# Interaction partners of tagged human claudin-5 in dog MDCK-C7 kidney epithelial cells

Claudin-5 is the main claudin of endothelial tight junctions and is essential for the blood-brain barrier. Here it was expressed with a YFP or CFP tag in MDCK-C7 dog kidney epithelial cells and pulled down with GFP-binding nanobodies. Control pull-downs came from cells expressing free eGFP. Proteins were matched to the dog proteome.

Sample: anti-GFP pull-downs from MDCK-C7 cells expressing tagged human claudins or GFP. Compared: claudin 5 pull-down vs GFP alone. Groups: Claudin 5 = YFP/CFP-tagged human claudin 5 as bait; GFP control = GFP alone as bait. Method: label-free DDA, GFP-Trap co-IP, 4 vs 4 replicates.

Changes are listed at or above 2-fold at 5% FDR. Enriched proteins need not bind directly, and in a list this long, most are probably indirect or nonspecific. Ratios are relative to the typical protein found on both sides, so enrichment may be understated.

Of 1518 proteins compared, 241 were enriched.

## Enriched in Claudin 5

| gene | accession | name | fold | q |
| --- | --- | --- | --- | --- |
| TMEM30A | E2R2Z8 | Cell cycle control protein | 66x | 1e-10 |
| FZD6 | Q8WMU5 | Frizzled-6 | 27x | 1e-06 |
| TGFBR1 | J9NST9 | Receptor protein serine/threonine kinase | 24x | 2e-07 |
| ATP6AP2 | E2RJH2 | ATPase H+ transporting accessory protein 2 | 18x | 2e-07 |
| GPAA1 | E2REN2 | Glycosylphosphatidylinositol anchor attachment 1 | 16x | 2e-06 |
| DNAJC3 | F1PME4 | Uncharacterized protein | 13x | 2e-07 |
| PIGX | F1PAJ5 | Phosphatidylinositol glycan anchor biosynthesis class X | 12x | 6e-05 |
| METTL7A | J9NTA1 | Methyltransferase like 7A | 11x | 4e-08 |
| ERMP1 | F1PSG1 | Endoplasmic reticulum metallopeptidase 1 | 10x | 2e-07 |
| GPX8 | J9NXG7 | Glutathione peroxidase | 9.8x | 2e-08 |
| UPK1B | E2QUQ7 | Tetraspanin | 9.7x | 3e-08 |
| GPRC5A | F1PHN5 | G protein-coupled receptor class C group 5 member A | 9.2x | 4e-06 |
| TMEM120A | F1P7N5 | Transmembrane protein 120A | 9x | 4e-07 |
| SSR3 | J9P906 | Signal sequence receptor subunit 3 | 8.9x | 4e-08 |
| CLDN7 | E2R5S3 | Claudin | 8.7x | 2e-05 |
| CUX1 | F1PM17 | Homeobox protein cut-like | 8.4x | 4e-05 |
| TECR | F1PZL2 | Trans-2,3-enoyl-CoA reductase | 8x | 4e-07 |
| DGAT1 | E2RDN4 | O-acyltransferase | 7.6x | 4e-06 |
| ABCB1 | Q4PLA8 | ATP binding cassette subfamily B member 1 | 7.5x | 1e-06 |
| RNF5 | E2QS10 | Ring finger protein 5 | 7.4x | 1e-06 |
| TMEM33 | E2RMY0 | Transmembrane protein 33 | 7.4x | 1e-06 |
| HSPA5 | F1PIC7 | Uncharacterized protein | 7.1x | 4e-08 |
| ADGRE5 | Q2Q423 | Adhesion G protein-coupled receptor E5 | 7x | 2e-06 |
| ATRN | F1Q117 | Attractin | 6.9x | 3e-06 |
| EI24 | F1PXS3 | EI24, autophagy associated transmembrane protein | 6.6x | 7e-05 |
| TM9SF3 | E2RSD0 | Transmembrane 9 superfamily member | 6.3x | 2e-05 |
| BCAP29 | J9NUF1 | B cell receptor associated protein 29 | 6.2x | 6e-07 |
| OXA1L | F1PYA2 | OXA1L, mitochondrial inner membrane protein | 6.1x | 3e-06 |
| LRRC8A | E2RQD5 | Leucine rich repeat containing 8 VRAC subunit A | 6x | 8e-06 |
| GLT8D1 | E2QUC8 | Glycosyltransferase 8 domain containing 1 | 6x | 7e-07 |
| SFXN3 | F1P9J9 | Sideroflexin | 6x | 9e-07 |
| LBR | E2QV27 | Lamin B receptor | 6x | 4e-08 |
| TMEM165 | F1PU63 | Transmembrane protein 165 | 5.9x | 4e-06 |
| CDCP1 | F1PV63 | CUB domain containing protein 1 | 5.9x | 1e-06 |
| TIMM23B | J9NUG0 | Mitochondrial import inner membrane translocase subunit TIM23 | 5.8x | 2e-05 |
| SLC35E1 | E2RIR4 | Solute carrier family 35 member E1 | 5.6x | 0.0002 |
| AGPAT4 | F6Y4T4 | 1-acylglycerol-3-phosphate O-acyltransferase 4 | 5.3x | 6e-06 |
| LMO7 | F1PG65 | LIM domain 7 | 5.1x | 4e-05 |
| ERGIC3 | E2QW07 | ERGIC and golgi 3 | 5x | 9e-06 |
| SEL1L | F1PVX5 | Uncharacterized protein | 4.8x | 8e-06 |
| OCLN | Q28269 | Occludin | 4.8x | 1e-06 |
| TMX3 | F1PIX5 | Thioredoxin related transmembrane protein 3 | 4.7x | 1e-06 |
| SLC25A1 | F1P808 | Solute carrier family 25 member 1 | 4.6x | 3e-07 |
| CHPT1 | F1PTY3 | Choline phosphotransferase 1 | 4.6x | 0.0001 |
| SEC11A | P67811 | Signal peptidase complex catalytic subunit SEC11A | 4.5x | 4e-06 |
| FADS3 | F1PZG1 | Fatty acid desaturase 3 | 4.3x | 5e-05 |
| TMEM201 | J9P4Z5 | Transmembrane protein 201 | 4.2x | 0.0002 |
| ALG2 | F6X6I6 | ALG2, alpha-1,3/1,6-mannosyltransferase | 4.2x | 6e-05 |
| DHCR7 | E2RNQ5 | 7-dehydrocholesterol reductase | 4.2x | 3e-06 |
| SLC2A1 | F1PWN2 | Solute carrier family 2 member 1 | 4.1x | 2e-06 |
| ST6GAL1 | E2R2H3 | ST6 beta-galactoside alpha-2,6-sialyltransferase 1 | 4x | 5e-05 |
| CERS2 | E2RQ68 | Ceramide synthase 2 | 4x | 2e-06 |
| RABL3 | E2R3T1 | RAB, member of RAS oncogene family like 3 | 4x | 4e-05 |
| MPP7 | F1P8X0 | Membrane palmitoylated protein 7 | 4x | 9e-05 |
| ABCA8 | F6Y634 | ATP binding cassette subfamily A member 8 | 4x | 3e-05 |
| GPAT3 | E2RRI3 | Glycerol-3-phosphate acyltransferase 3 | 3.9x | 0.001 |
| TMCO1 | E2RGT2 | Calcium load-activated calcium channel | 3.9x | 4e-05 |
| B3GAT3 | F1Q4I9 | Galactosylgalactosylxylosylprotein 3-beta-glucuronosyltransferase | 3.9x | 4e-05 |
| GPRC5B | F1PGZ8 | G protein-coupled receptor class C group 5 member B | 3.9x | 5e-05 |
| AUP1 | F6XB90 | AUP1, lipid droplet regulating VLDL assembly factor | 3.9x | 4e-07 |
| RPN2 | F1PCT7 | Dolichyl-diphosphooligosaccharide--protein glycosyltransferase subunit 2 | 3.8x | 9e-05 |
| NLRX1 | E2RA47 | NLR family member X1 | 3.8x | 4e-06 |
| SLC25A11 | E2R578 | Solute carrier family 25 member 11 | 3.7x | 1e-06 |
| ALG5 | J9P6U5 | ALG5, dolichyl-phosphate beta-glucosyltransferase | 3.7x | 8e-06 |
| SEC61G | P60058 | Protein transport protein Sec61 subunit gamma | 3.7x | 0.008 |
| CLU | P25473 | Clusterin | 3.6x | 4e-06 |
| TM9SF4 | F1PWE3 | Transmembrane 9 superfamily member | 3.6x | 3e-05 |
| CPT1A | F1PM56 | Carnitine palmitoyltransferase 1A | 3.6x | 2e-06 |
| ZDHHC6 | F6XXY3 | Palmitoyltransferase | 3.6x | 0.0001 |
| B4GALT4 | F1PX99 | Beta-1,4-galactosyltransferase 4 | 3.6x | 1e-05 |
| SLC15A4 | F1PWH8 | Solute carrier family 15 member 4 | 3.5x | 0.0004 |
| NIPSNAP1 | E2RQ87 | Nipsnap homolog 1 | 3.5x | 4e-06 |
| STOM | F1PFS1 | Stomatin | 3.4x | 3e-07 |
| ENTPD3 | E2RE57 | Ectonucleoside triphosphate diphosphohydrolase 3 | 3.3x | 2e-05 |
| PLPP6 | F1PUW1 | Phospholipid phosphatase 6 | 3.3x | 7e-05 |
| RAP2B | J9NZ45 | RAP2B, member of RAS oncogene family | 3.3x | 7e-05 |
| C2CD2 | F1PUX1 | C2 calcium dependent domain containing 2 | 3.3x | 1e-06 |
| UGGT1 | E2RR16 | UDP-glucose glycoprotein glucosyltransferase 1 | 3.3x | 1e-05 |
| MGAT4B | E2R4F6 | Mannosyl (alpha-1,3-)-glycoprotein beta-1,4-N-acetylglucosaminyltransferase, isozyme B | 3.2x | 0.0003 |
| SLC25A6 | F1Q1J6 | Solute carrier family 25 member 6 | 3.2x | 1e-06 |
| SLC25A12 | E2RBI2 | Solute carrier family 25 member 12 | 3.2x | 0.0001 |
| DDOST | Q05052 | Dolichyl-diphosphooligosaccharide--protein glycosyltransferase 48 kDa subunit | 3.2x | 4e-05 |
| JAGN1 | J9NSD4 | Jagunal homolog 1 | 3.2x | 6e-05 |
| FAF2 | E2R2I4 | Fas associated factor family member 2 | 3.2x | 5e-06 |
| SPNS1 | E2RBY9 | Sphingolipid transporter 1 (putative) | 3.1x | 4e-05 |
| SLC25A5 | F1PRL5 | Solute carrier family 25 member 5 | 3.1x | 4e-07 |
| GOLGA5 | E2QWJ2 | Golgin A5 | 3.1x | 8e-06 |
| SLC7A1 | E2QU34 | Cationic amino acid transporter 1 | 3.1x | 9e-05 |
| YME1L1 | F1PRV6 | YME1 like 1 ATPase | 3.1x | 0.0001 |
| SPINT2 | F1P984 | Serine peptidase inhibitor, Kunitz type 2 | 3.1x | 0.0007 |
| SLC25A3 | F1PXY4 | Uncharacterized protein | 3.1x | 4e-07 |
| SLC30A9 | F1PHJ0 | Solute carrier family 30 member 9 | 3.1x | 5e-06 |
| SLC25A13 | F1PSC0 | Solute carrier family 25 member 13 | 3x | 6e-06 |
| AHCTF1 | F1Q0P9 | AT-hook containing transcription factor 1 | 3x | 0.0001 |
| SEC61A1 | P38377 | Protein transport protein Sec61 subunit alpha isoform 1 | 3x | 0.0002 |
| SLC38A1 | F6XT35 | Solute carrier family 38 member 1 | 3x | 9e-05 |
| CDIPT | J9PAT0 | CDP-diacylglycerol--inositol 3-phosphatidyltransferase | 3x | 0.0002 |
| UPK3A | E2QT48 | Uroplakin 3A | 2.9x | 6e-05 |
| ABCB8 | E2RHJ0 | ATP binding cassette subfamily B member 8 | 2.9x | 0.0001 |
| CEPT1 | E2QV13 | Choline/ethanolamine phosphotransferase 1 | 2.9x | 0.0001 |
| OS9 | F6XBT7 | OS9, endoplasmic reticulum lectin | 2.9x | 0.0009 |
| J9NZZ6 | J9NZZ6 | Uncharacterized protein | 2.9x | 1e-05 |
| SDF2 | J9P9R6 | Stromal cell derived factor 2 | 2.9x | 6e-05 |
| AMFR | F1PK72 | Autocrine motility factor receptor | 2.8x | 9e-05 |
| RAB25 | E2RQ15 | Ras-related protein Rab-25 | 2.8x | 8e-05 |
| FA2H | F1P9W0 | Fatty acid 2-hydroxylase | 2.8x | 0.0004 |
| DNAJB11 | P81999 | DnaJ homolog subfamily B member 11 | 2.8x | 4e-06 |
| ADAM10 | F1PGR0 | ADAM metallopeptidase domain 10 | 2.8x | 8e-06 |
| STT3A | F1PJP5 | Dolichyl-diphosphooligosaccharide--protein glycosyltransferase subunit STT3A | 2.8x | 6e-05 |
| UBE2G2 | J9NY70 | Ubiquitin conjugating enzyme E2 G2 | 2.8x | 3e-05 |
| SSR4 | E2QY54 | Signal sequence receptor subunit 4 | 2.8x | 5e-05 |
| SMPD4 | F1PK24 | Sphingomyelin phosphodiesterase 4 | 2.8x | 3e-05 |
| AGPAT2 | E2R1F6 | 1-acyl-sn-glycerol-3-phosphate acyltransferase | 2.8x | 0.0002 |
| SLC16A1 | F1PCQ3 | Solute carrier family 16 member 1 | 2.7x | 6e-05 |
| ERGIC1 | E2QTE3 | Endoplasmic reticulum-golgi intermediate compartment 1 | 2.7x | 0.0007 |
| DAD1 | E2R4X3 | Dolichyl-diphosphooligosaccharide--protein glycosyltransferase subunit DAD1 | 2.7x | 0.008 |
| SDF2L1 | E2RJV6 | Stromal cell derived factor 2 like 1 | 2.7x | 0.0008 |
| LPCAT4 | F1PZD4 | Lysophosphatidylcholine acyltransferase 4 | 2.7x | 0.0001 |
| AFG3L2 | E2QYF3 | AFG3 like matrix AAA peptidase subunit 2 | 2.7x | 2e-06 |
| RAB9A | P24408 | Ras-related protein Rab-9A | 2.7x | 7e-05 |
| RHOG | E2R020 | Ras homolog family member G | 2.7x | 7e-06 |
| ABCD3 | F1P843 | ATP binding cassette subfamily D member 3 | 2.7x | 9e-05 |
| LPGAT1 | F1P6I5 | Lysophosphatidylglycerol acyltransferase 1 | 2.7x | 0.001 |
| STT3B | E2RG47 | Dolichyl-diphosphooligosaccharide--protein glycosyltransferase subunit STT3B | 2.7x | 3e-05 |
| TMED7 | J9PB00 | Uncharacterized protein | 2.7x | 0.0007 |
| RRAS | E2R5G6 | RAS related | 2.7x | 0.0002 |
| PIGS | F6X735 | Phosphatidylinositol glycan anchor biosynthesis class S | 2.7x | 0.01 |
| TMEM161A | F1PH81 | Transmembrane protein 161A | 2.7x | 0.0005 |
| SH3TC1 | E2RAQ0 | SH3 domain and tetratricopeptide repeats 1 | 2.6x | 8e-06 |
| TMEM41B | E2R961 | Transmembrane protein 41B | 2.6x | 0.0002 |
| TMED10 | E2QYL0 | Transmembrane p24 trafficking protein 10 | 2.6x | 7e-05 |
| SLC33A1 | E2RTD2 | Solute carrier family 33 member 1 | 2.6x | 0.002 |
| SLC5A3 | P31637 | Sodium/myo-inositol cotransporter | 2.6x | 0.001 |
| ANO6 | F1PQ46 | Anoctamin | 2.6x | 0.0002 |
| ATP2A2 | O46674 | Sarcoplasmic/endoplasmic reticulum calcium ATPase 2 | 2.6x | 2e-06 |
| JAG2 | F1PRK6 | Delta-like protein | 2.6x | 0.0001 |
| FAR1 | E2R4R9 | Fatty acyl-CoA reductase | 2.5x | 9e-06 |
| PGS1 | F1PYJ9 | CDP-diacylglycerol--glycerol-3-phosphate 3-phosphatidyltransferase | 2.5x | 0.003 |
| SYNPO | J9P7S2 | Synaptopodin | 2.5x | 0.0004 |
| NCLN | E2QY93 | Nicalin | 2.5x | 1e-05 |
| HNRNPH2 | E2RJH5 | Heterogeneous nuclear ribonucleoprotein H2 | 2.5x | 0.003 |
| LMBRD2 | E2R581 | LMBR1 domain containing 2 | 2.4x | 0.0003 |
| TPP1 | Q9XSB8 | Tripeptidyl-peptidase 1 | 2.4x | 7e-05 |
| TMED9 | F6XD36 | Uncharacterized protein | 2.4x | 1e-05 |
| BAZ1B | E2RED7 | Bromodomain adjacent to zinc finger domain 1B | 2.4x | 0.04 |
| FADS1 | F1PZD7 | Fatty acid desaturase 1 | 2.4x | 0.0002 |
| CCDC56 | E2RNW4 | Uncharacterized protein | 2.4x | 0.002 |
| HEPH | F1P7M1 | Hephaestin | 2.4x | 0.0008 |
| ATP2B1 | E2R7S1 | Calcium-transporting ATPase | 2.4x | 4e-05 |
| ALDH3B1 | E2QZ39 | Aldehyde dehydrogenase | 2.4x | 0.0004 |
| CANX | P24643 | Calnexin | 2.4x | 6e-05 |
| PRAF2 | E2R730 | PRA1 family protein | 2.4x | 0.001 |
| ATAD3A | E2QZ61 | Uncharacterized protein | 2.4x | 5e-06 |
| SLC3A2 | F1PRC5 | Uncharacterized protein | 2.3x | 0.0004 |
| KIF22 | E2RRZ0 | Kinesin-like protein | 2.3x | 0.001 |
| UQCC3 | E2RGR8 | Ubiquinol-cytochrome c reductase complex assembly factor 3 | 2.3x | 0.003 |
| ACVR1 | E2RKJ3 | Serine/threonine-protein kinase receptor | 2.3x | 0.009 |
| ARL8B | E2RE13 | ADP ribosylation factor like GTPase 8B | 2.3x | 4e-05 |
| FAR2 | E2R495 | Fatty acyl-CoA reductase | 2.3x | 0.004 |
| HSD17B12 | E2RJ79 | Hydroxysteroid 17-beta dehydrogenase 12 | 2.3x | 7e-05 |
| C20H19orf70 | E2QZA1 | MICOS complex subunit MIC13 | 2.3x | 0.003 |
| LMF2 | J9NVV3 | Lipase maturation factor | 2.3x | 0.0008 |
| PREB | E2RBH1 | Prolactin regulatory element binding | 2.3x | 4e-05 |
| CAMLG | J9NUQ0 | Calcium signal-modulating cyclophilin ligand | 2.3x | 0.0003 |
| ARL6IP5 | E2R4I1 | PRA1 family protein | 2.3x | 0.006 |
| SLC20A1 | E2QUQ6 | Phosphate transporter | 2.3x | 0.0004 |
| IWS1 | E2RCQ3 | IWS1, SUPT6H interacting protein | 2.3x | 0.0004 |
| RNF121 | E2R5T4 | Ring finger protein 121 | 2.2x | 0.01 |
| C15orf48 | J9NSM2 | Chromosome 15 open reading frame 48 | 2.2x | 0.001 |
| EIF2AK3 | E2QWG6 | Eukaryotic translation initiation factor 2 alpha kinase 3 | 2.2x | 0.0001 |
| FLVCR1 | E2RSI2 | Uncharacterized protein | 2.2x | 0.0005 |
| EMD | J9P3Z7 | Emerin | 2.2x | 5e-05 |
| PHF3 | E2R727 | PHD finger protein 3 | 2.1x | 0.01 |
| PLEKHA5 | E2RD14 | Pleckstrin homology domain containing A5 | 2.1x | 0.0002 |
| MICAL2 | E2QX90 | Microtubule associated monooxygenase, calponin and LIM domain containing 2 | 2.1x | 0.0002 |
| GLTP | F6PLL5 | Uncharacterized protein | 2.1x | 0.0001 |
| SLC12A4 | Q5KU49 | K-Cl cotransporter | 2.1x | 0.0004 |
| SQOR | E2QTQ8 | Uncharacterized protein | 2.1x | 8e-05 |
| SLC27A4 | J9P1R3 | Solute carrier family 27 member 4 | 2.1x | 6e-05 |
| ITPR3 | E2RMC0 | Inositol 1,4,5-trisphosphate receptor type 3 | 2.1x | 0.0002 |
| ABCC10 | F1PF73 | ATP binding cassette subfamily C member 10 | 2.1x | 0.003 |
| IMMT | F6Y8P9 | MICOS complex subunit MIC60 | 2.1x | 8e-05 |
| RAB31 | E2R5A5 | RAB31, member RAS oncogene family | 2.1x | 0.001 |
| SREBF1 | F1PP44 | Sterol regulatory element binding transcription factor 1 | 2.1x | 0.003 |
| ABCB7 | E2RST1 | ATP binding cassette subfamily B member 7 | 2.1x | 0.0001 |
| VDAC2 | E2R948 | Voltage dependent anion channel 2 | 2x | 0.0002 |
| ATP5F1B | F1PDB4 | ATP synthase subunit beta | 2x | 5e-05 |
| CDKAL1 | E2RAI1 | CDK5 regulatory subunit-associated protein 1-like 1 | 2x | 0.0004 |
| SCCPDH | F1Q2B1 | Saccharopine dehydrogenase (putative) | 2x | 0.0006 |
| SPTLC3 | F1PVM3 | Serine palmitoyltransferase long chain base subunit 3 | 2x | 0.004 |
| LOC479708 | F1Q0A0 | Uncharacterized protein | 2x | 0.0008 |
| SLC25A18 | E2RD58 | Solute carrier family 25 member 18 | 2x | 0.0006 |
| TMEM126B | F1PLU2 | Transmembrane protein 126B | 2x | 0.003 |
| SEC22B | E2R8Y3 | Uncharacterized protein | 2x | 0.0002 |
| ABCB10 | F1P7B6 | ATP binding cassette subfamily B member 10 | 2x | 0.01 |
| CPD | E2R830 | Carboxypeptidase D | 2x | 0.0002 |
| SDF4 | F1P9P7 | Stromal cell derived factor 4 | 2x | 0.0008 |

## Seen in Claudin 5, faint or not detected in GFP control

| gene | accession | protein name | replicates detected |
| --- | --- | --- | --- |
| PROM2 | F1PQT5 | Prominin 2 | 4/4 |
| STEAP3 | F1P8R0 | STEAP3 metalloreductase | 4/4 |
| GAL3ST2 | F1PI99 | Galactose-3-O-sulfotransferase 2 | 4/4 |
| SLC44A1 | E2R949 | Solute carrier family 44 member 1 | 4/4 |
| ADGRG6 | F1PBM0 | Adhesion G protein-coupled receptor G6 | 4/4 |
| TRAM1 | Q01685 | Translocating chain-associated membrane protein 1 | 4/4 |
| ADGRG1 | F6UZY1 | Adhesion G protein-coupled receptor G1 | 4/4 |
| SCARB1 | F1PQT1 | Scavenger receptor class B member 1 | 4/4 |
| CLDN3 | Q95KM5 | Claudin-3 | 4/4 |
| P2RY2 | E2RDZ5 | Purinergic receptor P2Y2 | 4/4 |
| NCSTN | F1PU73 | Nicastrin | 4/4 |
| WLS | E2QUQ5 | Wntless Wnt ligand secretion mediator | 4/4 |
| OAS2 | F1PTR7 | 2-5-oligoadenylate synthetase 2 | 4/4 |
| TMEM45B | E2RAJ7 | Transmembrane protein 45B | 4/4 |
| DNAJB12 | E2RGJ6 | Uncharacterized protein | 4/4 |
| APH1A | E2R5H5 | Anterior pharynx defective 1 homolog A | 4/4 |
| POMT2 | F1PQA8 | Protein O-mannosyltransferase 2 | 4/4 |
| KCNK1 | F1PWQ7 | Potassium two pore domain channel subfamily K member 1 | 4/4 |
| PTGER2 | Q9XT82 | Prostaglandin E2 receptor EP2 subtype | 4/4 |
| TMEM54 | E2RPI1 | Transmembrane protein 54 | 4/4 |
| TMC4 | F6XXH4 | Transmembrane channel-like protein | 4/4 |
| CHRNB1 | F6XTV7 | Cholinergic receptor nicotinic beta 1 subunit | 4/4 |
| DERL1 | E2RT23 | Derlin | 4/4 |
| RAP2C | F1PPL6 | RAP2C, member of RAS oncogene family | 4/4 |
| PIEZO1 | F1PHD1 | Piezo-type mechanosensitive ion channel component | 4/4 |
| ITFG1 | F1PUU9 | Integrin alpha FG-GAP repeat containing 1 | 4/4 |
| CHST4 | F1PIE6 | Sulfotransferase | 4/4 |
| SLC6A6 | Q00589 | Sodium- and chloride-dependent taurine transporter | 4/4 |
| BAG5 | E2RAG6 | BCL2 associated athanogene 5 | 4/4 |
| COX18 | F1PZW5 | COX18, cytochrome c oxidase assembly factor | 4/4 |
| TMEM30B | F1P8N9 | Transmembrane protein 30B | 4/4 |
| SLC38A10 | F6X4P9 | Solute carrier family 38 member 10 | 4/4 |
| SLC12A9 | E2RMJ0 | Solute carrier family 12 member 9 | 4/4 |
| ABCA3 | F1Q1F1 | ATP binding cassette subfamily A member 3 | 4/4 |
| TMEM63B | E2RBB2 | Transmembrane protein 63B | 4/4 |
| MBOAT1 | E2RIW2 | Membrane bound O-acyltransferase domain containing 1 | 4/4 |
| TSPAN32 | J9P977 | Tetraspanin 32 | 4/4 |
| DMAC2 | E2RAF9 | Distal membrane arm assembly complex 2 | 4/4 |
| TNFSF10 | F1PWB1 | Tumor necrosis factor ligand superfamily member | 4/4 |
| TIMM29 | E2RJ67 | Translocase of inner mitochondrial membrane 29 | 4/4 |
| KCNN4 | F1PFH0 | Potassium calcium-activated channel subfamily N member 4 | 4/4 |
| GPR180 | E2QWM2 | G protein-coupled receptor 180 | 4/4 |
| LAPTM4A | J9NXU1 | Lysosomal protein transmembrane 4 alpha | 4/4 |
| ARHGAP21 | F1PJH8 | Rho GTPase activating protein 21 | 4/4 |

Besides the bait, claudin-3 and a claudin annotated as claudin-7 were enriched, consistent with claudins associating with one another. Many other hits are ER components of protein translocation and GPI anchoring (SEC61A1, SSR3, TRAM1, GPAA1, PIGX), as expected when a multi-pass membrane protein is overexpressed. The Wnt receptor FZD6 and the TGF-beta receptor TGFBR1 are among the strongest enrichments.